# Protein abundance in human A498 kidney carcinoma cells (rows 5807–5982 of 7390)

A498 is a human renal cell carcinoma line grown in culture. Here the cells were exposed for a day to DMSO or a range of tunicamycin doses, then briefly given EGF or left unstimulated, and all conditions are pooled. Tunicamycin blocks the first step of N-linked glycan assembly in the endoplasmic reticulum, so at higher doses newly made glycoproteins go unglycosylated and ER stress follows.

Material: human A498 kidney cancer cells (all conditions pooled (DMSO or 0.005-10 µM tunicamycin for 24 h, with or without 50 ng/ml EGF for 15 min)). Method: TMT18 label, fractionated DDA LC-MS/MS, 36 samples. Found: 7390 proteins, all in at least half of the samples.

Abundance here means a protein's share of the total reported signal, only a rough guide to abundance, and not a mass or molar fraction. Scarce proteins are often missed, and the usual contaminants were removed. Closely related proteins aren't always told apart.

5807. RIOX1 Ribosomal oxygenase 1: 9.9 ppm
5808. FIBP Acidic fibroblast growth factor intracellular-binding protein: 9.9 ppm
5809. KRBA1 Protein KRBA1: 9.8 ppm
5810. PITPNM2 Membrane-associated phosphatidylinositol transfer protein 2: 9.8 ppm
5811. DHX58 ATP-dependent RNA helicase DHX58: 9.8 ppm
5812. TMEM9 Proton-transporting V-type ATPase complex assembly regulator TMEM9: 9.8 ppm
5813. CDKN1A Cyclin-dependent kinase inhibitor 1: 9.8 ppm
5814. CEPT1 Choline/ethanolaminephosphotransferase 1: 9.8 ppm
5815. WDR35 WD repeat-containing protein 35: 9.8 ppm
5816. TBC1D7 TBC1 domain family member 7: 9.8 ppm
5817. DHRS11 Dehydrogenase/reductase SDR family member 11: 9.8 ppm, detected in 18 of 36
5818. ANGPTL4 Angiopoietin-related protein 4: 9.8 ppm
5819. C4B/C4A Complement C4-B: 9.8 ppm
5820. KIN DNA/RNA-binding protein KIN17: 9.8 ppm
5821. SHROOM3 Protein Shroom3: 9.8 ppm, detected in 18 of 36
5822. MRTFA Myocardin-related transcription factor A: 9.8 ppm
5823. DYNC2I1 Cytoplasmic dynein 2 intermediate chain 1: 9.8 ppm
5824. SNUPN Snurportin-1: 9.7 ppm
5825. TMEM41A Transmembrane protein 41A: 9.7 ppm
5826. JPH2 Junctophilin-2: 9.7 ppm
5827. UIMC1 BRCA1-A complex subunit RAP80: 9.7 ppm
5828. LTBP3 Latent-transforming growth factor beta-binding protein 3: 9.7 ppm
5829. SIN3B Paired amphipathic helix protein Sin3b: 9.7 ppm
5830. PTPN2 Tyrosine-protein phosphatase non-receptor type 2: 9.7 ppm
5831. FAM32A Protein FAM32A: 9.7 ppm
5832. MAZ Myc-associated zinc finger protein: 9.7 ppm
5833. BLTP3A Bridge-like lipid transfer protein family member 3A: 9.7 ppm
5834. HAUS1 HAUS augmin-like complex subunit 1: 9.7 ppm
5835. MLLT11 Protein AF1q: 9.7 ppm
5836. RTL8C/RTL8A Retrotransposon Gag-like protein 8C: 9.7 ppm
5837. PTS 6-pyruvoyl tetrahydrobiopterin synthase: 9.6 ppm
5838. LPIN2 Phosphatidate phosphatase LPIN2: 9.6 ppm
5839. SLC7A11 Cystine/glutamate transporter: 9.6 ppm
5840. AFG1L AFG1-like ATPase: 9.6 ppm, detected in 18 of 36
5841. ZMIZ1 Zinc finger MIZ domain-containing protein 1: 9.6 ppm
5842. HEXIM2 Protein HEXIM2: 9.6 ppm
5843. TXNIP Thioredoxin-interacting protein: 9.6 ppm
5844. TRMT10A tRNA methyltransferase 10 homolog A: 9.6 ppm
5845. APBB1 Amyloid beta precursor protein binding family B member 1: 9.6 ppm
5846. FAM193A Protein FAM193A: 9.6 ppm
5847. BIN3 Bridging integrator 3: 9.6 ppm
5848. PLEKHA1 Pleckstrin homology domain-containing family A member 1: 9.6 ppm
5849. TIMM29 Mitochondrial import inner membrane translocase subunit Tim29: 9.6 ppm
5850. ZNF629 Zinc finger protein 629: 9.6 ppm
5851. PTPRG Receptor-type tyrosine-protein phosphatase gamma: 9.5 ppm
5852. FBXO11 F-box only protein 11: 9.5 ppm
5853. SMC1B Structural maintenance of chromosomes protein 1B: 9.5 ppm
5854. CHML Rab proteins geranylgeranyltransferase component A 2: 9.5 ppm
5855. TVP23C/TVP23B Golgi apparatus membrane protein TVP23 homolog C: 9.5 ppm, detected in 18 of 36
5856. FOXK2 Forkhead box protein K2: 9.5 ppm
5857. KLHDC10 Kelch domain-containing protein 10: 9.5 ppm
5858. PMM1 Phosphomannomutase 1: 9.5 ppm
5859. NDUFAF8 NADH dehydrogenase [ubiquinone] 1 alpha subcomplex assembly factor 8: 9.5 ppm
5860. FAM234A Protein FAM234A: 9.5 ppm
5861. BDP1 Transcription factor TFIIIB component B'' homolog: 9.5 ppm, detected in 18 of 36
5862. LYSMD3 LysM and putative peptidoglycan-binding domain-containing protein 3: 9.5 ppm
5863. ESS2 Splicing factor ESS-2 homolog: 9.5 ppm
5864. PITPNM1 Membrane-associated phosphatidylinositol transfer protein 1: 9.4 ppm
5865. SYNGR1 Synaptogyrin-1: 9.4 ppm
5866. E2F4 Transcription factor E2F4: 9.4 ppm
5867. BUB1 Mitotic checkpoint serine/threonine-protein kinase BUB1: 9.4 ppm, detected in 18 of 36
5868. EDEM3 ER degradation-enhancing alpha-mannosidase-like protein 3: 9.4 ppm
5869. STRIP2 Striatin-interacting protein 2: 9.4 ppm
5870. IRF2BPL Probable E3 ubiquitin-protein ligase IRF2BPL: 9.4 ppm
5871. RNF169 E3 ubiquitin-protein ligase RNF169: 9.4 ppm
5872. ZFP91 E3 ubiquitin-protein ligase ZFP91: 9.4 ppm
5873. KANSL3 KAT8 regulatory NSL complex subunit 3: 9.4 ppm
5874. SPG11 Spatacsin: 9.4 ppm
5875. CLN8 Protein CLN8: 9.3 ppm
5876. DCP2 m7GpppN-mRNA hydrolase: 9.3 ppm
5877. AMMECR1 Nuclear protein AMMECR1: 9.3 ppm
5878. RP9 Retinitis pigmentosa 9 protein: 9.3 ppm
5879. ZBTB41 Zinc finger and BTB domain-containing protein 41: 9.3 ppm, detected in 18 of 36
5880. CKS1B Cyclin-dependent kinases regulatory subunit 1: 9.3 ppm
5881. DPH6 Diphthine--ammonia ligase: 9.3 ppm
5882. ARHGAP31 Rho GTPase-activating protein 31: 9.3 ppm
5883. C15orf40 UPF0235 protein C15orf40: 9.3 ppm
5884. AGO3 Protein argonaute-3: 9.3 ppm
5885. HAUS2 HAUS augmin-like complex subunit 2: 9.2 ppm
5886. MGAT5 Alpha-1,6-mannosylglycoprotein 6-beta-N-acetylglucosaminyltransferase A: 9.2 ppm
5887. FAM219A Protein FAM219A: 9.2 ppm
5888. MARF1 Meiosis regulator and mRNA stability factor 1: 9.2 ppm
5889. UBTD2 Ubiquitin domain-containing protein 2: 9.2 ppm
5890. POLE4 DNA polymerase epsilon subunit 4: 9.2 ppm
5891. SELENOS Selenoprotein S: 9.2 ppm
5892. HLA-E HLA class I histocompatibility antigen, alpha chain E: 9.2 ppm
5893. YAE1 Protein YAE1 homolog: 9.2 ppm, detected in 18 of 36
5894. ANKS1A Ankyrin repeat and SAM domain-containing protein 1A: 9.2 ppm
5895. CACNA1A Voltage-dependent P/Q-type calcium channel subunit alpha-1A: 9.2 ppm, detected in 18 of 36
5896. USP32 Ubiquitin carboxyl-terminal hydrolase 32: 9.2 ppm
5897. USP43 Ubiquitin carboxyl-terminal hydrolase 43: 9.2 ppm
5898. SMDT1 Essential MCU regulator, mitochondrial: 9.2 ppm, detected in 18 of 36
5899. SERPINE1 Plasminogen activator inhibitor 1: 9.2 ppm
5900. VMA22 Vacuolar ATPase assembly protein VMA22: 9.1 ppm
5901. ACAD10 Acyl-CoA dehydrogenase family member 10: 9.1 ppm
5902. TFPI Tissue factor pathway inhibitor: 9.1 ppm
5903. DENND6A Protein DENND6A: 9.1 ppm
5904. DOCK11 Dedicator of cytokinesis protein 11: 9.1 ppm
5905. CCND1 G1/S-specific cyclin-D1: 9.1 ppm
5906. ZBTB4 Zinc finger and BTB domain-containing protein 4: 9.1 ppm
5907. CCDC97 Coiled-coil domain-containing protein 97: 9.1 ppm
5908. PTAR1 Protein prenyltransferase alpha subunit repeat-containing protein 1: 9.1 ppm
5909. EVL Ena/VASP-like protein: 9.1 ppm
5910. TEAD1 Transcriptional enhancer factor TEF-1: 9.1 ppm
5911. PCDH1 Protocadherin-1: 9.1 ppm
5912. TSPAN13 Tetraspanin-13: 9.1 ppm
5913. MICOS10 MICOS complex subunit MIC10: 9.1 ppm
5914. TXNL4B Thioredoxin-like protein 4B: 9.1 ppm
5915. TMEM68 DGAT1/2-independent enzyme synthesizing storage lipids: 9.1 ppm
5916. PCDHGC3 Protocadherin gamma-C3: 9 ppm
5917. INSR Insulin receptor: 9 ppm, detected in 18 of 36
5918. GINS1 DNA replication complex GINS protein PSF1: 9 ppm
5919. SGF29 SAGA-associated factor 29: 9 ppm
5920. DHX32 Putative pre-mRNA-splicing factor ATP-dependent RNA helicase DHX32: 9 ppm
5921. SELENOO Protein adenylyltransferase SelO, mitochondrial: 9 ppm
5922. BRAF Serine/threonine-protein kinase B-raf: 9 ppm
5923. NT5E 5'-nucleotidase: 9 ppm
5924. DSCC1 Sister chromatid cohesion protein DCC1: 9 ppm
5925. IL32 Interleukin-32: 9 ppm
5926. BOD1 Biorientation of chromosomes in cell division protein 1: 9 ppm
5927. FOXO3 Forkhead box protein O3: 8.9 ppm
5928. ARIH2 E3 ubiquitin-protein ligase ARIH2: 8.9 ppm
5929. IFT88 Intraflagellar transport protein 88 homolog: 8.9 ppm
5930. PRMT9 Protein arginine N-methyltransferase 9: 8.9 ppm
5931. KATNIP Katanin-interacting protein: 8.9 ppm
5932. ULK1 Serine/threonine-protein kinase ULK1: 8.9 ppm
5933. RALGPS2 Ras-specific guanine nucleotide-releasing factor RalGPS2: 8.9 ppm
5934. TUBGCP6 Gamma-tubulin complex component 6: 8.9 ppm
5935. C3orf38 Uncharacterized protein C3orf38: 8.9 ppm
5936. RIOK1 Serine/threonine-protein kinase RIO1: 8.9 ppm
5937. ASAP3 Arf-GAP with SH3 domain, ANK repeat and PH domain-containing protein 3: 8.9 ppm
5938. TMED3 Transmembrane emp24 domain-containing protein 3: 8.9 ppm
5939. MIEF2 Mitochondrial dynamics protein MID49: 8.9 ppm
5940. LIX1L LIX1-like protein: 8.9 ppm
5941. NCOA7 Nuclear receptor coactivator 7: 8.9 ppm
5942. HAUS4 HAUS augmin-like complex subunit 4: 8.8 ppm
5943. OSBPL6 Oxysterol-binding protein-related protein 6: 8.8 ppm
5944. MCRIP2 MAPK regulated corepressor interacting protein 2: 8.8 ppm
5945. PGS1 CDP-diacylglycerol--glycerol-3-phosphate 3-phosphatidyltransferase, mitochondrial: 8.8 ppm
5946. WDR45B WD repeat domain phosphoinositide-interacting protein 3: 8.8 ppm
5947. BOK Bcl-2-related ovarian killer protein: 8.8 ppm
5948. ZNF24 Zinc finger protein 24: 8.8 ppm
5949. APBA2 Amyloid-beta A4 precursor protein-binding family A member 2: 8.8 ppm, detected in 18 of 36
5950. SYF2 Pre-mRNA-splicing factor SYF2: 8.8 ppm
5951. ZNF746 Zinc finger protein 746: 8.8 ppm
5952. FHIP1A FHF complex subunit HOOK-interacting protein 1A: 8.8 ppm
5953. NSD3 Histone-lysine N-methyltransferase NSD3: 8.8 ppm
5954. ASAH1 Acid ceramidase: 8.8 ppm
5955. SMIM12 Small integral membrane protein 12: 8.8 ppm
5956. PAPOLG Poly(A) polymerase gamma: 8.8 ppm
5957. TCEAL1 Transcription elongation factor A protein-like 1: 8.8 ppm
5958. PDCL Phosducin-like protein: 8.8 ppm
5959. PDF Peptide deformylase, mitochondrial: 8.7 ppm
5960. UBE2E1/UBE2E3 Ubiquitin-conjugating enzyme E2 E1: 8.7 ppm
5961. CENPT Centromere protein T: 8.7 ppm
5962. CXorf38 Uncharacterized protein CXorf38: 8.7 ppm
5963. MED27 Mediator of RNA polymerase II transcription subunit 27: 8.7 ppm
5964. NOPCHAP1 NOP protein chaperone 1: 8.7 ppm
5965. TCEAL3/TCEAL5/TCEAL6 Transcription elongation factor A protein-like 3: 8.7 ppm
5966. AKTIP AKT-interacting protein: 8.7 ppm
5967. TK2 Thymidine kinase 2, mitochondrial: 8.7 ppm
5968. TONSL Tonsoku-like protein: 8.7 ppm
5969. HPSE Heparanase: 8.7 ppm
5970. ETV6 Transcription factor ETV6: 8.7 ppm
5971. TASOR2 Protein TASOR 2: 8.7 ppm
5972. SP110 Sp110 nuclear body protein: 8.7 ppm
5973. SPPL2B Signal peptide peptidase-like 2B: 8.7 ppm
5974. P4HTM Transmembrane prolyl 4-hydroxylase: 8.7 ppm
5975. KIF22 Kinesin-like protein KIF22: 8.7 ppm
5976. YIPF6 Protein YIPF6: 8.7 ppm
5977. GTF2A1 Transcription initiation factor IIA subunit 1: 8.7 ppm
5978. BCL7A B-cell CLL/lymphoma 7 protein family member A: 8.6 ppm, detected in 18 of 36
5979. EZH2 Histone-lysine N-methyltransferase EZH2: 8.6 ppm
5980. RGS19 Regulator of G-protein signaling 19: 8.6 ppm
5981. NFYC Nuclear transcription factor Y subunit gamma: 8.6 ppm
5982. POLR3H DNA-directed RNA polymerase III subunit RPC8: 8.6 ppm